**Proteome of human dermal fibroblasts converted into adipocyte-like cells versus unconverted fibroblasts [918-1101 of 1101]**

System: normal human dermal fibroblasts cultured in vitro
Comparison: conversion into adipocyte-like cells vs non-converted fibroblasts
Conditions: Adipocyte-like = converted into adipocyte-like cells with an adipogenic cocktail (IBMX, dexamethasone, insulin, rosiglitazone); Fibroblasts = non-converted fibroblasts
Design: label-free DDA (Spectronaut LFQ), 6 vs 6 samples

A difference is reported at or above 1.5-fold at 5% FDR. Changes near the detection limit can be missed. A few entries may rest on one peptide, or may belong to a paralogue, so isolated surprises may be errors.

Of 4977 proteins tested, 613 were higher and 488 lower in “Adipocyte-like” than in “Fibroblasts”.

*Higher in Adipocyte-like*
Interleukin-6 receptor subunit beta (IL6ST): 1.9-fold, 6/6 agree; Trifunctional enzyme subunit alpha, mitochondrial (HADHA): 1.9-fold, 6/6 agree; Mitochondrial carrier homolog 1 (MTCH1): 1.9-fold, 6/6 agree; 4-trimethylaminobutyraldehyde dehydrogenase (ALDH9A1): 1.9-fold, 6/6 agree; NADH dehydrogenase [ubiquinone] 1 beta subcomplex subunit 9 (NDUFB9): 1.9-fold, 6/6 agree; Dipeptidyl peptidase 9 (DPP9): 1.9-fold, 6/6 agree; Vacuolar protein sorting-associated protein 11 homolog (VPS11): 1.9-fold, 6/6 agree; 2-iminobutanoate/2-iminopropanoate deaminase (RIDA): 1.9-fold, 6/6 agree; FYVE and coiled-coil domain-containing protein 1 (FYCO1): 1.9-fold, 6/6 agree; Slit homolog 3 protein (SLIT3): 1.9-fold, 6/6 agree; NADH dehydrogenase [ubiquinone] flavoprotein 3, mitochondrial (NDUFV3): 1.9-fold, 6/6 agree; CD81 antigen (CD81): 1.9-fold, 6/6 agree; CD99 antigen-like protein 2 (CD99L2): 1.9-fold, 6/6 agree.
Cytochrome c oxidase assembly protein COX20, mitochondrial (COX20): 1.9-fold, 6/6 agree; ADP-ribosylation factor-like protein 8A (ARL8A): 1.9-fold, 6/6 agree; NADH-cytochrome b5 reductase 1 (CYB5R1): 1.9-fold, 6/6 agree; Dihydrolipoyllysine-residue acetyltransferase component of pyruvate dehydrogenase complex, mitochondrial (DLAT): 1.9-fold, 5/6 agree; Glucosamine-6-phosphate deaminase 2 (GNPDA2): 1.9-fold, 6/6 agree; Histone H2B type 1-J (H2BC11/H2BC17/H2BC3/…): 1.9-fold, 6/6 agree; Stearoyl-CoA desaturase (SCD): 1.9-fold, 6/6 agree; Phenylalanine--tRNA ligase, mitochondrial (FARS2): 1.9-fold, 6/6 agree; Macrophage-capping protein (CAPG): 1.9-fold, 6/6 agree; Cathepsin D (CTSD): 1.9-fold, 6/6 agree; Aflatoxin B1 aldehyde reductase member 2 (AKR7A2): 1.9-fold, 6/6 agree; NADH dehydrogenase [ubiquinone] iron-sulfur protein 7, mitochondrial (NDUFS7): 1.9-fold, 6/6 agree; Lysosomal dipeptide transporter MFSD1 (MFSD1): 1.9-fold, 6/6 agree.
Early endosome antigen 1 (EEA1): 1.8-fold, 6/6 agree; Metaxin-2 (MTX2): 1.8-fold, 6/6 agree; 2,4-dienoyl-CoA reductase [(3E)-enoyl-CoA-producing], mitochondrial (DECR1): 1.8-fold, 6/6 agree; Anamorsin (CIAPIN1): 1.8-fold, 6/6 agree; Thioredoxin-dependent peroxide reductase, mitochondrial (PRDX3): 1.8-fold, 6/6 agree; Cytochrome c oxidase subunit 2 (MT-CO2): 1.8-fold, 6/6 agree; Biogenesis of lysosome-related organelles complex 1 subunit 3 (BLOC1S3): 1.8-fold, 6/6 agree; Serine/threonine-protein kinase Nek9 (NEK9): 1.8-fold, 5/6 agree; Myc box-dependent-interacting protein 1 (BIN1): 1.8-fold, 6/6 agree; Protocadherin-18 (PCDH18): 1.8-fold, 6/6 agree; Ethanolamine-phosphate cytidylyltransferase (PCYT2): 1.8-fold, 6/6 agree; Retinol dehydrogenase 13 (RDH13): 1.8-fold, 6/6 agree; ATP synthase F(0) complex subunit j, mitochondrial (ATP5MJ): 1.8-fold, 6/6 agree.
WASH complex subunit 2A (WASHC2A): 1.8-fold, 6/6 agree; Diablo IAP-binding mitochondrial protein (DIABLO): 1.8-fold, 6/6 agree; Phosphatidylinositol 4-kinase type 2-alpha (PI4K2A): 1.8-fold, 6/6 agree; NADH dehydrogenase [ubiquinone] 1 subunit C1, mitochondrial (NDUFC1): 1.8-fold, 6/6 agree; Sorting nexin-18 (SNX18): 1.8-fold, 6/6 agree; Methylthioribulose-1-phosphate dehydratase (APIP): 1.8-fold, 6/6 agree; CD109 antigen (CD109): 1.8-fold, 6/6 agree; Mevalonate kinase (MVK): 1.8-fold, 6/6 agree; Lysosome-associated membrane glycoprotein 1 (LAMP1): 1.8-fold, 6/6 agree; Methylmalonyl-CoA mutase, mitochondrial (MMUT): 1.8-fold, 6/6 agree; Small ribosomal subunit protein mS23 (MRPS23): 1.8-fold, 6/6 agree; Adaptin ear-binding coat-associated protein 2 (NECAP2): 1.8-fold, 6/6 agree; Leucine-rich PPR motif-containing protein, mitochondrial (LRPPRC): 1.8-fold, 6/6 agree.
Core histone macro-H2A.2 (MACROH2A2): 1.8-fold, 6/6 agree; Endosialin (CD248): 1.8-fold, 6/6 agree; Secretory carrier-associated membrane protein 4 (SCAMP4): 1.8-fold, 6/6 agree; Small ribosomal subunit protein uS3m (MRPS24): 1.8-fold, 6/6 agree; Endoplasmic reticulum resident protein 29 (ERP29): 1.8-fold, 6/6 agree; 1-phosphatidylinositol 4,5-bisphosphate phosphodiesterase delta-1 (PLCD1): 1.8-fold, 6/6 agree; NADPH--cytochrome P450 reductase (POR): 1.8-fold, 6/6 agree; Vacuolar protein-sorting-associated protein 25 (VPS25): 1.8-fold, 6/6 agree; Molybdopterin synthase sulfur carrier subunit (MOCS2): 1.7-fold, 6/6 agree; Peroxisomal membrane protein 11B (PEX11B): 1.7-fold, 6/6 agree; Ethylmalonyl-CoA decarboxylase (ECHDC1): 1.7-fold, 6/6 agree; DBH-like monooxygenase protein 1 (MOXD1): 1.7-fold, 6/6 agree; Cytochrome b-c1 complex subunit 8 (UQCRQ): 1.7-fold, 5/6 agree.
Anthrax toxin receptor 1 (ANTXR1): 1.7-fold, 6/6 agree; Acyl-coenzyme A thioesterase 13 (ACOT13): 1.7-fold, 6/6 agree; Exocyst complex component 3 (EXOC3): 1.7-fold, 6/6 agree; Putative cytochrome b-c1 complex subunit Rieske-like protein 1 (UQCRFS1P1): 1.7-fold, 6/6 agree; Phosphatidylethanolamine-binding protein 1 (PEBP1): 1.7-fold, 6/6 agree; V-type proton ATPase subunit C 1 (ATP6V1C1): 1.7-fold, 6/6 agree; Cytochrome c oxidase subunit 7A2, mitochondrial (COX7A2): 1.7-fold, 6/6 agree; Fatty acid synthase (FASN): 1.7-fold, 6/6 agree; Cytoplasmic aconitate hydratase (ACO1): 1.7-fold, 6/6 agree; Carboxypeptidase D (CPD): 1.7-fold, 6/6 agree; Prostaglandin G/H synthase 1 (PTGS1): 1.7-fold, 6/6 agree; Junctional adhesion molecule C (JAM3): 1.7-fold, 6/6 agree; Charged multivesicular body protein 2a (CHMP2A): 1.7-fold, 6/6 agree.
ATP synthase subunit epsilon-like protein, mitochondrial (ATP5F1EP2): 1.7-fold, 6/6 agree; Aldo-keto reductase family 1 member A1 (AKR1A1): 1.7-fold, 6/6 agree; Rho guanine nucleotide exchange factor 7 (ARHGEF7): 1.7-fold, 6/6 agree; Protein Niban 1 (NIBAN1): 1.7-fold, 6/6 agree; Ragulator complex protein LAMTOR1 (LAMTOR1): 1.7-fold, 6/6 agree; Vesicle transport through interaction with t-SNAREs homolog 1B (VTI1B): 1.7-fold, 6/6 agree; Xaa-Pro dipeptidase (PEPD): 1.7-fold, 6/6 agree; Sorting nexin-5 (SNX5): 1.7-fold, 6/6 agree; Isocitrate dehydrogenase [NAD] subunit alpha, mitochondrial (IDH3A): 1.7-fold, 6/6 agree; Plasma membrane ascorbate-dependent reductase CYBRD1 (CYBRD1): 1.7-fold, 6/6 agree; Aconitate hydratase, mitochondrial (ACO2): 1.7-fold, 6/6 agree; Intermembrane lipid transfer protein VPS13C (VPS13C): 1.7-fold, 6/6 agree; Glutamate dehydrogenase 1, mitochondrial (GLUD1): 1.7-fold, 6/6 agree.
Electron transfer flavoprotein subunit beta (ETFB): 1.7-fold, 6/6 agree; Tax1-binding protein 3 (TAX1BP3): 1.7-fold, 6/6 agree; 10 kDa heat shock protein, mitochondrial (HSPE1): 1.7-fold, 5/6 agree; NPC intracellular cholesterol transporter 1 (NPC1): 1.7-fold, 6/6 agree; Very long-chain specific acyl-CoA dehydrogenase, mitochondrial (ACADVL): 1.7-fold, 6/6 agree; Dehydrogenase/reductase SDR family member 7 (DHRS7): 1.7-fold, 5/6 agree; Prolyl endopeptidase FAP (FAP): 1.7-fold, 6/6 agree; Galectin-3 (LGALS3): 1.7-fold, 5/6 agree; Peroxisomal biogenesis factor 19 (PEX19): 1.7-fold, 5/6 agree; Pyruvate dehydrogenase E1 component subunit beta, mitochondrial (PDHB): 1.7-fold, 6/6 agree; DCC-interacting protein 13-alpha (APPL1): 1.7-fold, 6/6 agree; Protein sel-1 homolog 1 (SEL1L): 1.7-fold, 6/6 agree; Elongation factor G, mitochondrial (GFM1): 1.7-fold, 6/6 agree.
6-phosphogluconate dehydrogenase, decarboxylating (PGD): 1.7-fold, 6/6 agree; Pre-B-cell leukemia transcription factor-interacting protein 1 (PBXIP1): 1.6-fold, 6/6 agree; Integrin alpha-V (ITGAV): 1.6-fold, 6/6 agree; Microtubule-associated protein 1 light chain 3 beta 2 (MAP1LC3B2/MAP1LC3B): 1.6-fold, 6/6 agree; Glutathione reductase, mitochondrial (GSR): 1.6-fold, 6/6 agree; Putative hydrolase DDAH2 (DDAH2): 1.6-fold, 6/6 agree; Heme-binding protein 1 (HEBP1): 1.6-fold, 6/6 agree; Single-stranded DNA-binding protein, mitochondrial (SSBP1): 1.6-fold, 6/6 agree; Enoyl-CoA hydratase, mitochondrial (ECHS1): 1.6-fold, 6/6 agree; Fumarylacetoacetase (FAH): 1.6-fold, 6/6 agree; Integrin alpha-2 (ITGA2): 1.6-fold, 6/6 agree; DnaJ homolog subfamily C member 7 (DNAJC7): 1.6-fold, 6/6 agree; NADH-cytochrome b5 reductase 3 (CYB5R3): 1.6-fold, 6/6 agree.
N-acetylglucosamine-6-phosphate deacetylase (AMDHD2): 1.6-fold, 6/6 agree; Core histone macro-H2A.1 (MACROH2A1): 1.6-fold, 6/6 agree; NAD(P) transhydrogenase, mitochondrial (NNT): 1.6-fold, 6/6 agree; Prenylcysteine oxidase 1 (PCYOX1): 1.6-fold, 6/6 agree; Aldehyde dehydrogenase family 3 member A2 (ALDH3A2): 1.6-fold, 6/6 agree; 6-phosphogluconolactonase (PGLS): 1.6-fold, 6/6 agree; ATP synthase peripheral stalk subunit b, mitochondrial (ATP5PB): 1.6-fold, 6/6 agree; Phospholipid phosphatase 1 (PLPP1): 1.6-fold, 6/6 agree; Cytochrome b-c1 complex subunit 1, mitochondrial (UQCRC1): 1.6-fold, 6/6 agree; Electron transfer flavoprotein subunit alpha, mitochondrial (ETFA): 1.6-fold, 6/6 agree; Methylmalonate-semialdehyde/malonate-semialdehyde dehydrogenase [acylating], mitochondrial (ALDH6A1): 1.6-fold, 6/6 agree; Protein O-glucosyltransferase 3 (POGLUT3): 1.6-fold, 6/6 agree; Glutathione S-transferase P (GSTP1): 1.6-fold, 6/6 agree.
Cytochrome b5 (CYB5A): 1.6-fold, 6/6 agree; Eukaryotic translation initiation factor 2 subunit 1 (EIF2S1): 1.6-fold, 5/6 agree; Oxysterol-binding protein-related protein 3 (OSBPL3): 1.6-fold, 6/6 agree; ADP-ribosylhydrolase ARH3 (ADPRS): 1.6-fold, 6/6 agree; Signal transducing adapter molecule 2 (STAM2): 1.5-fold, 6/6 agree; Syntaxin-7 (STX7): 1.5-fold, 6/6 agree; Peroxisomal multifunctional enzyme type 2 (HSD17B4): 1.5-fold, 6/6 agree; Prohibitin 1 (PHB1): 1.5-fold, 6/6 agree; Peptidyl-prolyl cis-trans isomerase NIMA-interacting 4 (PIN4): 1.5-fold, 6/6 agree; Eukaryotic initiation factor 4A-II (EIF4A2): 1.5-fold, 6/6 agree; PRA1 family protein 3 (ARL6IP5): 1.5-fold, 6/6 agree; Stomatin-like protein 2, mitochondrial (STOML2): 1.5-fold, 6/6 agree; Matrix metalloproteinase-14 (MMP14): 1.5-fold, 5/6 agree.
60 kDa heat shock protein, mitochondrial (HSPD1): 1.5-fold, 6/6 agree; Cation-independent mannose-6-phosphate receptor (IGF2R): 1.5-fold, 6/6 agree; DnaJ homolog subfamily C member 5 (DNAJC5): 1.5-fold, 6/6 agree; Large ribosomal subunit protein mL63 (MRPL57): 1.5-fold, 6/6 agree; Protein unc-45 homolog A (UNC45A): 1.5-fold, 6/6 agree; Lysosomal acid glucosylceramidase (GBA1): 1.5-fold, 6/6 agree; NADH dehydrogenase [ubiquinone] 1 alpha subcomplex subunit 10, mitochondrial (NDUFA10): 1.5-fold, 6/6 agree; Acetyl-CoA acetyltransferase, mitochondrial (ACAT1): 1.5-fold, 6/6 agree; Acidic leucine-rich nuclear phosphoprotein 32 family member A (ANP32A): 1.5-fold, 6/6 agree; Sideroflexin-3 (SFXN3): 1.5-fold, 6/6 agree; 5'-nucleotidase domain-containing protein 1 (NT5DC1): 1.5-fold, 6/6 agree; Dynamin-like GTPase OPA1, mitochondrial (OPA1): 1.5-fold, 6/6 agree; Syntaxin-12 (STX12): 1.5-fold, 6/6 agree.
Dual specificity mitogen-activated protein kinase kinase 1 (MAP2K1): 1.5-fold, 6/6 agree; Small ribosomal subunit protein eS17 (RPS17): 1.5-fold, 6/6 agree.

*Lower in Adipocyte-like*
E3 ubiquitin-protein ligase HUWE1 (HUWE1): 1.6-fold, 6/6 agree; Dynactin subunit 1 (DCTN1): 1.6-fold, 6/6 agree; Methylosome protein WDR77 (WDR77): 1.6-fold, 6/6 agree; Peptidyl-prolyl cis-trans isomerase FKBP7 (FKBP7): 1.6-fold, 6/6 agree; Pre-mRNA-processing-splicing factor 8 (PRPF8): 1.6-fold, 6/6 agree; Myosin-9 (MYH9): 1.6-fold, 6/6 agree; Protein transport protein Sec24D (SEC24D): 1.6-fold, 6/6 agree; Valine--tRNA ligase (VARS1): 1.6-fold, 6/6 agree; ADP-ribosylation factor GTPase-activating protein 1 (ARFGAP1): 1.5-fold, 6/6 agree.
Alpha-actinin-1 (ACTN1): 1.5-fold, 6/6 agree; Protein phosphatase 1G (PPM1G): 1.5-fold, 6/6 agree; AP-1 complex subunit sigma-2 (AP1S2): 1.5-fold, 6/6 agree; ATP-dependent Clp protease proteolytic subunit, mitochondrial (CLPP): 1.5-fold, 6/6 agree; Ankycorbin (RAI14): 1.5-fold, 6/6 agree; Alpha-actinin-4 (ACTN4): 1.5-fold, 6/6 agree; Protein transport protein Sec61 subunit gamma (SEC61G): 1.5-fold, 6/6 agree; RNA helicase (DDX3X): 1.5-fold, 6/6 agree; Prefoldin subunit 5 (PFDN5): 1.5-fold, 6/6 agree.
DNA damage-binding protein 1 (DDB1): 1.5-fold, 6/6 agree; Talin-2 (TLN2): 1.5-fold, 6/6 agree; Basigin (BSG): 1.5-fold, 6/6 agree; Sequestosome-1 (SQSTM1): 1.5-fold, 6/6 agree; Alpha-parvin (PARVA): 1.5-fold, 6/6 agree; Tubulin alpha-3E chain (TUBA3E): 1.5-fold, 6/6 agree; Charged multivesicular body protein 1b (CHMP1B): 1.5-fold, 6/6 agree; ER membrane protein complex subunit 8 (EMC8): 1.5-fold, 6/6 agree.